Homo sapiens Proteasomal ubiquitin receptor ADRM1 (ADRM1) (entries 1 to 297 of 891)

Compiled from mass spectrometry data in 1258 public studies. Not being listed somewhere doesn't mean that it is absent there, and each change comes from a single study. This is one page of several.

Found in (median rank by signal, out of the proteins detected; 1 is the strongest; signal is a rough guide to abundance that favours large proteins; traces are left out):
* mammary epithelial and breast cancer cell lines — #230 of 4300 (1 study)
* NLF cells — #290 of 3600 (1 study)
* CD8+ CAR-T cells — #420 of 6400 (1 study)
* fibroblasts (Homo sapiens with Murine respirovirus) — #460 of 7300 (1 study)
* luminal progenitor cells — #430 of 5800 (1 study)
* NBL-S cells — #380 of 3900 (1 study)
* AC16 cells — #490 of 6500 (2 studies, 420 to 560)
* trophectoderm-like cells — #610 of 8600 (1 study)
* HSC-6 cells — #410 of 3200 (1 study)
* MNT-1 cells — #560 of 5800 (2 studies, 330 to 790)
* PSN1 cells — #720 of 8900 (1 study)
* Huh-7 Lunet cells — #400 of 2700 (1 study)
* endothelial colony forming cells — #730 of 8300 (1 study)
* SK-MEL-2 cells — #660 of 6600 (1 study)
* RCC4 cells — #660 of 6300 (1 study)
* brain endothelial cells — #760 of 8500 (1 study)
* LPS141 cells — #690 of 6600 (1 study)
* SW1990 cells — #720 of 7000 (1 study)
* iPSC-derived endothelial cells — #710 of 6700 (1 study)
* fibroblasts (Homo sapiens with human cytomegalovirus) — #720 of 6600 (1 study)
* A2780 cells — #690 of 6100 (4 studies, 640 to 750)
* HMy2.C1R cells — #780 of 7700 (1 study)
* SW1463 cells — #830 of 8600 (1 study)
* liver endothelial cells — #820 of 8400 (1 study)
* NIH:OVCAR-3 cells — #630 of 4900 (1 study)
* CD4+ CAR-T cells — #650 of 5100 (1 study)
* EGI-1 cells — #700 of 5800 (1 study)
* telencephalic organoids — #720 of 5900 (1 study)
* H1299 cells — #800 of 7300 (3 studies, 510 to 2000)
* cardiac endothelial cells — #860 of 8400 (1 study)
* HLE-B3 cells — #640 of 4600 (1 study)
* SNU-475 cells — #310 of 1000 (1 study)
* SNU-387 cells — #780 of 6300 (2 studies, 730 to 820)
* NCI-H2030 cells — #740 of 5600 (2 studies, 700 to 780)
* hematopoietic stem cells — #580 of 3500 (1 study)
* HEK293T cells (Homo sapiens with Human immunodeficiency virus 2) — #280 of 820 (1 study)
* blood outgrowth endothelial cells — #920 of 8300 (1 study)
* lymphoma cell lines — #960 of 9100 (1 study)
* skin tumor — #830 of 6500 (1 study)
* ES-2 cells — #720 of 4800 (1 study)
* cholangiocytes — #890 of 7500 (1 study)
* A375R cells — #780 of 5600 (1 study)
* lung endothelial cells — #960 of 8500 (1 study)
* IMR-90 cells — #910 of 7500 (1 study)
* kidney endothelial cells — #1000 of 8500 (1 study)
* KMS-34 cells — #740 of 4700 (1 study)
* DAOY cells — #840 of 5900 (2 studies, 540 to 1100)
* HFFF-TERT fibroblasts (Homo sapiens with human cytomegalovirus) — #840 of 5800 (1 study)
* IGROV1 cells — #800 of 5200 (1 study)
* AC16 cells (Homo sapiens with Severe acute respiratory syndrome coronavirus 2) — #740 of 4400 (1 study)
* MEG-01 cells — #960 of 7300 (2 studies, 540 to 1400)
* Huh7 cells (Homo sapiens with Severe acute respiratory syndrome coronavirus 2) — #860 of 5900 (2 studies, 440 to 1300)
* OVSAHO cells — #790 of 5000 (1 study)
* SCaBER cells — #830 of 5400 (1 study)
* HEK293T cells (Homo sapiens with Human immunodeficiency virus 1) — #320 of 800 (1 study)
* AGS cells — #830 of 5300 (3 studies, 400 to 860)
* glioma stem cells — #960 of 7000 (3 studies, 500 to 5900)
* H1975 cells — #630 of 3000 (1 study)
* low-grade serous ovarian carcinoma cell lines — #840 of 5500 (1 study)
* HCC1937 cells — #730 of 4100 (1 study)
* U1 cells (Homo sapiens with Human immunodeficiency virus 1) — #930 of 6400 (1 study)
* melanoma — #990 of 7300 (3 studies, 710 to 3700)
* LNCaP AI cells — #950 of 6700 (1 study)
* CaOV3 cells — #820 of 5000 (1 study)
* HEK293 Flp-In cells — #1100 of 8400 (1 study)
* microglia — #1000 of 7200 (1 study)
* A375 cells — #900 of 5900 (14 studies, middle half 620 to 1300)
* SCC-25 cells — #680 of 3300 (1 study)
* neurons — #910 of 5800 (1 study)
* MDA-MB-415 cells — #760 of 4000 (1 study)
* aortic endothelial cells — #960 of 6100 (2 studies, 750 to 1200)
* MOLM-13 cells — #1100 of 7600 (2 studies, 860 to 1300)
* SK-N-SH cells (Homo sapiens with Severe acute respiratory syndrome coronavirus 2) — #830 of 4600 (1 study)
* Huh7 cells (Homo sapiens with Poliovirus) — #520 of 1800 (1 study)
* HUVEC — #990 of 6500 (5 studies, 570 to 2800)
* HMEC-1 cells — #710 of 3300 (1 study)
* OPM-2 cells — #1100 of 8100 (1 study)
* colon cancer cells — #970 of 6100 (1 study)
* BJ-5ta cells — #1000 of 6400 (1 study)
* H460 cells — #860 of 4800 (2 studies, 430 to 1300)
* esophagus — #730 of 3400 (3 studies, 730 to 1600)
* LP-1 cells — #1100 of 8100 (1 study)
* colon organoids — #890 of 4800 (2 studies, 490 to 1300)
* neural progenitor cells — #1100 of 7300 (3 studies, 1000 to 1500)
* 293T cells (Homo sapiens with Severe acute respiratory syndrome coronavirus 2) — #1100 of 7600 (1 study)
* NT2 cells — #1000 of 6100 (2 studies, 720 to 1300)
* Panc-1 cells — #990 of 5900 (7 studies, 480 to 1600)
* JHOC-5 cells — #1100 of 6900 (2 studies, 550 to 1600)
* KM12L4a cells — #970 of 5600 (1 study)
* NT2-D1 cells — #900 of 4800 (1 study)
* lung microvascular endothelial cells — #880 of 4600 (1 study)
* OECM-1 cells — #1100 of 6700 (1 study)
* neural retina — #380 of 810 (1 study)
* A549 cells (Homo sapiens with Severe acute respiratory syndrome coronavirus 2) — #890 of 4500 (3 studies, 760 to 1400)
* hTERT RPE-1 cells — #1200 of 7800 (2 studies, 520 to 1800)
* choroid plexus organoids — #1100 of 6300 (1 study)
* cartilage chondrocytes — #740 of 3100 (1 study)
* double-positive cells — #1000 of 5800 (1 study)
* SK-MEL-147 cells — #1200 of 8000 (1 study)
* imBMEP-A cells — #790 of 3500 (1 study)
* T2 cells — #920 of 4700 (1 study)
* HFFF-TERT fibroblasts — #1100 of 6900 (2 studies, 1100 to 1200)
* LS174T cells — #920 of 4700 (2 studies, 380 to 1500)
* 451Lu cells — #850 of 4000 (1 study)
* melanoma tumor — #710 of 2700 (1 study)
* skin organoid epidermis — #1100 of 7100 (1 study)
* HaCaT cells (Homo sapiens with Human alphaherpesvirus 1) — #1000 of 5800 (1 study)
* KG-1 cells — #1100 of 6000 (1 study)
* HK-2 cells — #930 of 4600 (2 studies, 520 to 1300)
* HMC3 cells — #1200 of 8100 (2 studies, 1100 to 1400)
* BLM cells — #1200 of 7700 (1 study)
* cultured cancer cells — #1300 of 8300 (1 study)
* HK-2 cells (Homo sapiens with Severe acute respiratory syndrome coronavirus 2) — #910 of 4300 (1 study)
* MV4-11 cells — #1100 of 6300 (6 studies, 560 to 2300)
* Calu-3 cells — #1200 of 7400 (2 studies, 520 to 1900)
* gingival fibroblasts (Homo sapiens with Human alphaherpesvirus 1) — #1000 of 5200 (1 study)
* MDA-MB-435 cells — #620 of 2000 (1 study)
* osteoblasts — #1200 of 7100 (1 study)
* head and neck squamous cell carcinoma tumor — #1300 of 9200 (1 study)
* BEAS-2B cells — #1000 of 5100 (2 studies, 550 to 1500)
* brain organoids (Homo sapiens with Oropouche virus) — #1000 of 5200 (1 study)
* glioblastoma stem cells — #840 of 3400 (1 study)
* HepG2 cells — #1100 of 6200 (19 studies, middle half 730 to 2100)
* SiHa cells (Homo sapiens with Human papillomavirus type 16) — #900 of 3900 (1 study)
* HAP1 cells — #1200 of 7000 (12 studies, middle half 1100 to 1800)
* MIA PaCa-2 cells — #1000 of 5200 (12 studies, middle half 990 to 1300)
* NCI-H929 cells — #1300 of 8500 (1 study)
* K562 cells — #1100 of 6000 (22 studies, middle half 860 to 1500)
* A431 cells — #1100 of 6200 (4 studies, 690 to 2600)
* HFFF-TERT fibroblasts (Homo sapiens with Vaccinia virus) — #1200 of 6900 (2 studies, 1100 to 1300)
* oral squamous cell carcinoma — #990 of 4600 (1 study)
* LN-229 cells — #650 of 2000 (2 studies, 560 to 750)
* pancreatic cancer cells — #1200 of 6300 (3 studies, 610 to 2200)
* BT-474 cells — #1200 of 6100 (3 studies, 1000 to 3500)
* JJN-3 cells — #1400 of 8400 (1 study)
* differentiated neurons — #840 of 3200 (1 study)
* MD55A3 cells — #1300 of 7700 (1 study)
* embryoid bodies — #1300 of 7200 (1 study)
* bone marrow stromal cells — #800 of 2800 (2 studies, 630 to 970)
* MO3.13 cells — #620 of 1700 (3 studies, 280 to 1500)
* T-REx-293 cells — #1300 of 7100 (2 studies, 950 to 1600)
* UT-7 cells — #1200 of 5900 (1 study)
* MUTZ-3 cells — #980 of 4200 (1 study)
* Ewing sarcoma cells — #1300 of 7300 (1 study)
* Huh7 cells (Homo sapiens with Zika virus) — #650 of 1800 (1 study)
* SCC61 cells — #880 of 3300 (1 study)
* colorectal cancer organoids — #1200 of 6200 (3 studies, 1000 to 1900)
* 22Rv1 cells — #1100 of 5200 (7 studies, 540 to 3200)
* prostate cancer cells — #1300 of 7100 (3 studies, 1200 to 2000)
* umbilical vein endothelial cells — #1000 of 4100 (6 studies, 870 to 2600)
* gastric tumor tissue — #610 of 1500 (1 study)
* MOLT-4 cells — #1200 of 5600 (2 studies, 890 to 1500)
* hTERT-BJ-5ta fibroblasts — #760 of 2300 (1 study)
* SH-SY5Y cells — #1400 of 7300 (14 studies, middle half 700 to 1700)
* SEM cells — #1400 of 8100 (1 study)
* stratum corneum — #940 of 3500 (1 study)
* HEL92.1.7 cells — #1200 of 5800 (1 study)
* prostate cancer organoids — #1300 of 7100 (1 study)
* SW480 cells — #1300 of 6700 (8 studies, middle half 820 to 1500)
* SK-MEL-28 cells — #1300 of 7000 (2 studies, 1100 to 1600)
* HT-1080 cells — #1100 of 5000 (5 studies, 810 to 2400)
* CD8+ T cells — #780 of 2400 (4 studies, 670 to 1300)
* GP2d cells — #1300 of 6200 (1 study)
* CD4+ T cells — #1200 of 5200 (4 studies, 920 to 2600)
* middle temporal gyrus — #920 of 3200 (1 study)
* B cells — #1100 of 4400 (2 studies, 880 to 1300)
* alveolar type 2 epithelial cells — #830 of 2600 (1 study)
* neuroepithelial stem cells — #920 of 3200 (1 study)
* EA.hy926 cells — #1400 of 7900 (2 studies, 900 to 2000)
* lung adenocarcinoma cells — #1400 of 7100 (2 studies, 550 to 2200)
* Huh7 cells — #1400 of 7000 (12 studies, middle half 1000 to 1800)
* OCI-AML2 cells — #1200 of 5200 (2 studies, 750 to 1600)
* HL-60 cells — #1200 of 5500 (4 studies, 600 to 3000)
* RD cells — #1400 of 7700 (2 studies, 640 to 2200)
* bone marrow mesenchymal stem cells — #1100 of 4400 (2 studies, 380 to 1800)
* C-28/I2 cells — #1000 of 3800 (1 study)
* dorsal subventricular zone — #460 of 770 (1 study)
* MRC-5 cells — #1100 of 4700 (2 studies, 810 to 1500)
* OCI cells — #880 of 2900 (1 study)
* NCI-H292 cells — #1300 of 6000 (1 study)
* Calu-3 cells (Homo sapiens with Severe acute respiratory syndrome coronavirus 2) — #1400 of 7400 (4 studies, 500 to 2200)
* JSQ-3 cells — #950 of 3300 (1 study)
* mesenchymal stem cells — #1300 of 6300 (3 studies, 1300 to 1500)
* MM6 cells — #1300 of 5900 (1 study)
* KURAMOCHI cells — #1200 of 5100 (1 study)
* Huh1 cells — #1300 of 5900 (2 studies, 700 to 1900)
* liver sinusoidal endothelial cells — #1400 of 6800 (1 study)
* primary hepatocytes — #1200 of 5400 (2 studies, 1100 to 1400)
* SKM-1 cells — #1300 of 6000 (1 study)
* induced pluripotent stem cells — #1400 of 7200 (19 studies, middle half 880 to 2100)
* gastric tumor tissue immune cells — #680 of 1600 (1 study)
* iPSC-derived cardiomyocyte differentiation culture — #1100 of 4400 (1 study)
* HEK293A cells — #1100 of 4400 (1 study)
* HFF-1 cells — #1200 of 5400 (3 studies, 1200 to 2900)
* SW480 and SW620 cells — #1000 of 3700 (1 study)
* midbrain organoids — #1100 of 4400 (2 studies, 1000 to 1200)
* spleen — #960 of 3200 (1 study)
* GSC456 glioblastoma stem cells — #1400 of 7000 (1 study)
* A549-ACE2 cells (Homo sapiens with Severe acute respiratory syndrome-related coronavirus) — #1300 of 5700 (1 study)
* hCMEC/D3 cells — #1300 of 5500 (2 studies, 1200 to 1400)
* HaCaT cells — #1100 of 3900 (7 studies, 960 to 3000)
* sensorimotor cortex — #980 of 3200 (1 study)
* SK-MEL-239 cells — #1200 of 4700 (1 study)
* VL-17A cells — #1400 of 6100 (1 study)
* MelJuSo cells — #1200 of 5000 (2 studies, 1100 to 1300)
* HUVEC-CS cells — #1300 of 5900 (1 study)
* SET-2 cells — #1300 of 5900 (1 study)
* liver spheroids — #1300 of 5900 (1 study)
* HFFF2 cells (Homo sapiens with Human betaherpesvirus 5) — #1400 of 6800 (1 study)
* SK-N-BE(2)-C cells — #1200 of 4700 (1 study)
* SIG-M5 cells — #1300 of 5800 (1 study)
* HFFF-TERT fibroblasts (Homo sapiens with Human betaherpesvirus 5) — #1500 of 7000 (2 studies, 960 to 2000)
* cerebellar white matter — #520 of 890 (1 study)
* NB1 cells — #1600 of 8300 (2 studies, 1100 to 2100)
* ChiPS4 cells — #1100 of 3900 (1 study)
* small intestine epithelium — #520 of 890 (1 study)
* RS4;11 cells — #1300 of 5800 (1 study)
* SW620 cells — #1400 of 6500 (5 studies, 690 to 2100)
* EOL-1 cells — #1400 of 5900 (1 study)
* SD-1 cells — #1300 of 5700 (1 study)
* SKOV3-IP1 cells — #1400 of 6300 (1 study)
* OCI-AML3 cells — #1200 of 4300 (3 studies, 740 to 1800)
* Caco-2 cells — #1200 of 4500 (7 studies, 720 to 1300)
* Caco-2 cells (Homo sapiens with Severe acute respiratory syndrome coronavirus 2) — #1300 of 5100 (4 studies, 840 to 1400)
* NCI-H23 cells — #1300 of 5400 (2 studies, 510 to 2100)
* WM-266-4 cells — #880 of 2500 (1 study)
* PL-21 cells — #1400 of 5700 (1 study)
* OV81.2 cells — #1500 of 7200 (1 study)
* Mono-Mac-6 cells — #1400 of 6000 (1 study)
* frontal lobe — #980 of 3000 (1 study)
* placenta barrier model — #1500 of 7000 (1 study)
* CD8+ T cell clones — #960 of 2800 (1 study)
* Kasumi-1 cells — #1200 of 4500 (3 studies, 690 to 1300)
* HEK293T cells — #1300 of 5600 (40 studies, middle half 1100 to 1700)
* breast cell lines — #870 of 2300 (1 study)
* T-ALL cells — #1200 of 4800 (2 studies, 1100 to 1400)
* MCF10A cells — #1400 of 5600 (9 studies, middle half 1100 to 1500)
* SUIT-2.028 cells — #750 of 1700 (1 study)
* H9 embryonic stem cells — #1200 of 4600 (1 study)
* Merkel cell carcinoma xenograft tumor (Homo sapiens with Mus musculus) — #1900 of 11000 (1 study)
* brain microvascular endothelial cells — #1300 of 4900 (5 studies, 1000 to 1800)
* Jurkat cells — #1400 of 5600 (19 studies, middle half 1100 to 1500)
* DLD-1 cells — #1100 of 3800 (9 studies, middle half 920 to 1600)
* A-498 cells — #1300 of 5300 (2 studies, 1100 to 1500)
* iPSC-derived astrocytes (Homo sapiens with JC polyomavirus) — #1600 of 7600 (1 study)
* OKF6/TERT1 cells — #1200 of 4100 (1 study)
* colon goblet cells — #1500 of 6800 (1 study)
* MRC-5 cells (Homo sapiens with Simian adenovirus Y25 with Severe acute respiratory syndrome coronavirus 2) — #1400 of 5900 (1 study)
* MM.1S cells — #1400 of 5600 (8 studies, middle half 1000 to 1800)
* dental pulp stem cells — #1200 of 4400 (1 study)
* OCI-Ly1 cells — #1600 of 7900 (1 study)
* Caki-2 cells — #1100 of 3300 (1 study)
* 2-cell embryo — #1400 of 6100 (1 study)
* NCI-H1568 cells — #1600 of 7200 (1 study)
* proximal colon — #730 of 1600 (1 study)
* HCA2 fibroblasts — #830 of 2000 (1 study)
* DU145 cells — #1500 of 6200 (2 studies, 1400 to 1600)
* duodenum — #680 of 1300 (2 studies, 360 to 1000)
* HEL cells — #1400 of 5500 (1 study)
* iPSC-derived neuronal cells — #1600 of 7600 (1 study)
* ME-1 cells — #1400 of 5800 (1 study)
* pancreatic duct-like organoids — #1300 of 5200 (2 studies, 1200 to 1500)
* LS180 cells — #2000 of 11000 (1 study)
* 293T cells — #1400 of 5400 (2 studies, 1100 to 1600)
* bone marrow plasma cells — #1300 of 4900 (2 studies, 370 to 2300)
* OCI-AML5 cells — #1400 of 5900 (1 study)
* nasal epithelium ALI culture — #1200 of 4300 (1 study)
* A549 cells (Homo sapiens with Human adenovirus C serotype 5) — #1400 of 5600 (1 study)
* neural stem cells — #1700 of 8400 (2 studies, 660 to 2800)
* LM3 cells — #1400 of 5300 (1 study)
* BE(2)-C cells — #1400 of 5400 (2 studies, 1300 to 1500)
* Ramos cells — #1300 of 4500 (5 studies, 900 to 3600)
* BT-20 cells — #1500 of 6000 (2 studies, 1000 to 1900)
* CHME3 cells — #1200 of 3800 (1 study)
* 1BR3-hTERT cells — #1600 of 7400 (1 study)
* SNU-C5 cells (Homo sapiens with Escherichia coli) — #1800 of 9100 (1 study)
* BT-549 cells — #1600 of 7000 (3 studies, 1300 to 3300)
* metastatic pancreatic ductal adenocarcinoma tumor — #1600 of 7000 (1 study)
* HT-29 cells — #1700 of 7500 (5 studies, 900 to 3200)
* hepatocyte spheroids — #1200 of 3700 (1 study)
* liver metastasis — #1600 of 7000 (1 study)
* OVCAR-3 cells — #1800 of 8700 (2 studies, 1600 to 2000)
* HEK293 cells — #1400 of 5500 (51 studies, middle half 1100 to 1900)
* distal colon — #760 of 1600 (1 study)
* endothelial cells — #1300 of 4300 (1 study)
* thyroid gland — #1200 of 4000 (3 studies, 800 to 2500)
* blastocyst — #1500 of 5800 (1 study)
* neural stem cell spheroids — #1000 of 2600 (1 study)
* 1321N1 cells — #2000 of 11000 (1 study)
* tumor-associated macrophages — #1300 of 4700 (2 studies, 1300 to 1400)
* MDA-MB-231 cells — #1300 of 4500 (37 studies, middle half 1000 to 1800)
* gastric cancer cell lines — #1700 of 7500 (1 study)
* SU.86.86 cells — #1700 of 7900 (1 study)
* tumor pericytes — #1500 of 5600 (1 study)
* NCI-H1975 cells — #1500 of 5500 (2 studies, 1400 to 1500)
* A431/CCKBR cells — #1200 of 3500 (1 study)
* nasal epithelium ALI culture (Homo sapiens with Severe acute respiratory syndrome coronavirus 2) — #1300 of 4300 (1 study)